Mus musculus Tbc1d2b (TBC1 domain family member 2B)

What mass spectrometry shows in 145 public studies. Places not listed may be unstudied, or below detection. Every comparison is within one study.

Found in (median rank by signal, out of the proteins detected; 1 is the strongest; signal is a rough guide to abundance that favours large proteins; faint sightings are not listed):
* kidney glomerulus — rank 880 of 8800 (1 study)
* glomeruli — rank 1700 of 9700 (1 study)
* skin fibroblasts — rank 1300 of 5400 (1 study)
* liver sinusoidal endothelial cells — rank 1700 of 6500 (1 study)
* fibroblasts — rank 2200 of 7900 (1 study)
* pluripotent stem cells — rank 2100 of 7000 (1 study)
* splenic red pulp macrophages — rank 2000 of 6400 (1 study)
* mesangial cells — rank 1600 of 3500 (1 study)
* natural killer cells — rank 2000 of 4600 (2 studies, 1600 to 2400)
* spinal cord macrophages — rank 2800 of 8400 (1 study)
* peritoneal macrophages — rank 2500 of 6800 (1 study)
* MH22a cells — rank 2600 of 6300 (1 study)
* lung fibroblasts — rank 2700 of 7100 (1 study)
* AML cells — rank 2400 of 5600 (1 study)
* bone marrow neutrophils — rank 2100 of 3800 (2 studies, 1900 to 2300)
* reticulocytes — rank 1800 of 2700 (1 study)
* blood basophils — rank 2100 of 3700 (1 study)
* ovary — rank 2700 of 5900 (1 study)
* lymph node fibroblastic reticular cells — rank 1900 of 2800 (1 study)
* blood progenitor cells — rank 3300 of 8300 (1 study)
* spleen — rank 3200 of 7800 (8 studies, middle half 2800 to 4100)
* liver endothelial cells — rank 2300 of 4100 (1 study)
* CD4+ T cells — rank 3100 of 7100 (2 studies, 2600 to 3600)
* microglia — rank 3400 of 8500 (2 studies, 3100 to 3700)
* 3T3-L1 adipocytes — rank 2000 of 3000 (1 study)
* hepatoma cells — rank 3400 of 8600 (1 study)
* peritoneal mast cells — rank 2600 of 4700 (1 study)
* glomerular endothelial cells — rank 2400 of 4000 (1 study)
* thoracic aorta — rank 3400 of 7900 (1 study)
* nucleus pulposus — rank 2600 of 4300 (1 study)
* bone marrow — rank 3400 of 7600 (2 studies, 2700 to 4100)
* glomerulus — rank 3200 of 6300 (3 studies, 2800 to 4200)
* lung neutrophils — rank 2600 of 4200 (1 study)
* blood myeloid cells — rank 3100 of 6000 (1 study)
* cytotoxic T cells — rank 3400 of 6700 (4 studies, 2400 to 4300)
* colon epithelial cells — rank 3700 of 7700 (1 study)
* preosteoclasts — rank 3100 of 5600 (1 study)
* visceral adipose tissue — rank 3900 of 8700 (1 study)
* lung — rank 3400 of 6600 (11 studies, middle half 1900 to 4000)
* peritoneal exudate cells — rank 2900 of 4700 (1 study)
* tenocytes — rank 3400 of 6200 (1 study)
* activated CD4+ T cells — rank 2900 of 4600 (2 studies)
* pericytes — rank 3100 of 5000 (1 study)
* aorta — rank 3000 of 4800 (1 study)
* gonadal adipose tissue — rank 3500 of 6400 (1 study)
* T-cell blasts — rank 2900 of 4100 (1 study)
* subcutaneous white adipose tissue — rank 3500 of 6100 (3 studies, 3100 to 4900)
* jejunum — rank 3900 of 7600 (2 studies, 3000 to 4900)
* small intestine — rank 3200 of 5200 (1 study)
* subcutaneous adipose tissue — rank 4200 of 8700 (1 study)
* paw skin — rank 3800 of 6900 (2 studies, 3400 to 4200)
* leukemia stem cells — rank 3600 of 6100 (2 studies, 1800 to 5300)
* CD8+ T cells — rank 3800 of 6700 (5 studies, 2600 to 4100)
* liver — rank 3800 of 6500 (21 studies, middle half 3000 to 4200)
* embryo head — rank 4000 of 7400 (1 study)
* calvarial osteoblasts — rank 3300 of 4800 (1 study)
* kidney — rank 4300 of 8200 (2 studies, 3400 to 5300)
* embryonic fibroblasts — rank 4400 of 8200 (5 studies, 3400 to 4900)
* brown adipose tissue — rank 4000 of 6600 (2 studies, 2800 to 5200)
* activated splenocytes — rank 3500 of 5000 (1 study)
* bone marrow-derived macrophages — rank 3900 of 6300 (6 studies, 1500 to 4400)
* gonadal white adipocytes — rank 4400 of 7600 (1 study)
* femur — rank 4000 of 6200 (1 study)
* thymus — rank 4500 of 7900 (2 studies, 4400 to 4600)
* pelvis — rank 4000 of 6100 (1 study)
* pancreatic epithelial cells — rank 3700 of 5400 (1 study)
* Hepa 1-6 cells — rank 4600 of 7800 (1 study)
* large intestine — rank 4400 of 7300 (1 study)
* T cells — rank 4300 of 6800 (2 studies, 3900 to 4700)
* forearm bone — rank 4200 of 6400 (1 study)
* cortical astrocytes — rank 4200 of 6500 (1 study)
* Th2 cells — rank 4500 of 7200 (1 study)
* stomach — rank 4800 of 7700 (2 studies, 3800 to 5800)
* mast cells — rank 4600 of 6600 (1 study)
* retina — rank 4900 of 7300 (1 study)
* IMG microglial cells — rank 5200 of 8100 (1 study)
* striatum — rank 5400 of 8800 (1 study)
* brain endothelial cells — rank 4900 of 7200 (1 study)
* pancreas — rank 5200 of 7900 (1 study)
* cortical neurons — rank 5600 of 8600 (1 study)
* colon — rank 5800 of 8800 (1 study)
* brain — rank 6500 of 11000 (1 study)

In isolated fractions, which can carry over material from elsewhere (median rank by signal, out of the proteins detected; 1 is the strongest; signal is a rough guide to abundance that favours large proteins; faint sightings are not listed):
* brain endothelial cells, extracellular vesicles — rank 480 of 4900 (1 study)
* primary myoblasts, cytoplasm — rank 1000 of 3800 (1 study)

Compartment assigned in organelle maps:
* cytoplasm (UniProt gives early endosome) — liver

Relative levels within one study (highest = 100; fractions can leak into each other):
* mesangial cells 100, glomerular endothelial cells 43
* liver 100, kidney 86, brain 51
* spleen 100, lung 86, bone marrow 74, small intestine 61, down to liver 34
* paw skin 100, sciatic nerve 42, dorsal root ganglion 20
* fractions of neural stem cells: nucleus 100, whole 40, cytosol 29

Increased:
* LPS (48 h) vs untreated, wild type, in bone marrow-derived macrophages from mice: 2.9x (n=3)
* PD184352 (2 uM) vs no inhibitor, both GP33-stimulated for 24 h, in CD8 T cells sorted from lymph nodes of P14 TCR-transgenic mice after in vitro peptide stimulation: 2.3x (n=3)
* 50 nM rapamycin (40 h) vs DMSO in Ctu1 knockout cells, in mouse EPP2 pancreatic cancer cells with doxycycline-induced Cas9: 1.6x (n=5)
* day 4 neutrophils vs day 0 progenitors, control cells, in neutrophils differentiated from mouse Hoxb8 cells for 4 days vs mouse Hoxb8 cell-derived progenitors, before differentiation: 2.1x (n=3)
* liver-specific Uox knockout vs control, in kidney of mice with hepatocyte-specific Uox deletion and control mice: 1.5x (n=6)
* CCl4 vs olive oil control, in liver of male C57BL/6 mice: 1.4x (n=3)
* 32 °C vs 37 °C, both in 350 mOsm/l medium, in quiescent primary lung fibroblasts from mice, grown to confluence in culture: 1.7x (n=2)
* Pkp2 conditional knockout vs control, in right ventricle of mice: 1.4x (n=5)
* imiquimod with vehicle gel vs vehicle gel only, in back skin of adult mice: 1.5x (n=6)

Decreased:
* Ant2 knockout vs wild type, in CD8 T cells from spleen of mice: quantified only in Wild type (n=5)
* Pam3CSK4 priming then transfected lipid IVa vs untreated, in immortalized bone-marrow-derived macrophages from mice: 2.4x (n=3)
* 4 weeks vs 1 week of age, in kidney of C57BL/6J mice: 1.8x (n=10)
* AML1-ETO-driven vs MLL-AF9-driven leukemia, in leukemia stem cell-enriched GFP+Kit+ bone marrow cells from mice transplanted with LSK cells transduced with an oncogene: 1.8x (n=4)
* NPLC0393 vs no NPLC0393, both with CCl4, in liver of male C57BL/6 mice: 1.3x (n=3)
* 4 weeks vs 1 week of age, in liver of C57BL/6J mice: 2.2x (n=10)
* high-fat diet vs low-fat diet, in liver of mice: 1.6x (n=5)
* zygotene vs leptotene spermatocytes, in sorted male germ cells from mouse testis: quantified only in Leptotene (n=3)

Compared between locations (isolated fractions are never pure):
* cTECs vs mTECs, in Mus musculus: 1.4x higher (n=3)
* kidney vs brain, in Mus musculus: 1.6x higher (n=2)
* liver vs brain, in Mus musculus: 1.9x higher (n=2)
* lung vs liver, ZT10, in Mus musculus nuclear extract: 2.4x higher (n=3)
* mesangial cells vs endothelial cells, in Mus musculus: 2.4x higher (n=5)
* nucleus vs whole cell input, in mouse neural stem cells: 2.6x higher (n=4)
* nucleus vs cytosol, in mouse neural stem cells: 3.4x higher (n=4)
* podocytes vs endothelial cells, in Mus musculus: quantified only in endothelial (n=5)

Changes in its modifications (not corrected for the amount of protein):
* S155 phosphorylation (Q3U0J8): 32 °C vs 37 °C, both in 350 mOsm/l medium, in quiescent primary lung fibroblasts from mice, grown to confluence in culture: 2.3x higher (n=2)
* S475 phosphorylation (Q3U0J8): BCNU and auranofin (2 h) vs untreated, both stimulated with insulin, in 3T3-L1 adipocytes differentiated in culture from fibroblasts: 2.4x higher (n=4)
* S475 phosphorylation (Q3U0J8): insulin (100 nM, 10 min) vs no insulin, in control cells, in mouse 3T3-L1 adipocytes differentiated in culture: 12x higher (n=6)
* S475 phosphorylation (Q3U0J8): chronic insulin vs untreated, both insulin-stimulated, in mouse 3T3-L1 adipocytes differentiated in culture: 19x lower (n=4)
* S951 and/or T965 phosphorylation (Q3U0J8): 32 °C vs 37 °C, both in 350 mOsm/l medium, in quiescent primary lung fibroblasts from mice, grown to confluence in culture: 1.7x higher (n=2)
* S959 phosphorylation (Q3U0J8): chronic insulin vs untreated, both insulin-stimulated, in mouse 3T3-L1 adipocytes differentiated in culture: 1.6x lower (n=4)
* S959 phosphorylation (Q3U0J8): dexamethasone vs untreated, both insulin-stimulated, in mouse 3T3-L1 adipocytes differentiated in culture: 1.8x lower (n=4)
* S959 phosphorylation (Q3U0J8): dexamethasone vs untreated, both unstimulated, in mouse 3T3-L1 adipocytes differentiated in culture: 1.7x lower (n=4)
* S959 phosphorylation (Q3U0J8): EPO vs untreated, wild-type JAK2, in mouse Ba/F3 pro-B cells expressing JAK2: 3.3x higher (n=4)
* S959 phosphorylation (Q3U0J8): ruxolitinib and EPO vs EPO alone, wild-type JAK2, in mouse Ba/F3 pro-B cells expressing JAK2: 4.3x lower (n=4)
* S959 phosphorylation (Q3U0J8): 32 °C vs 37 °C, both in 350 mOsm/l medium, in quiescent primary lung fibroblasts from mice, grown to confluence in culture: 2.1x higher (n=2)
* S959 phosphorylation (Q3U0J8): low dose SKF vs vehicle, in striatum of mice: quantified only in vehicle (n=4)
* T470 phosphorylation (Q3U0J8): antimycin A vs untreated, both insulin-stimulated, in mouse 3T3-L1 adipocytes differentiated in culture: 2.3x lower (n=4)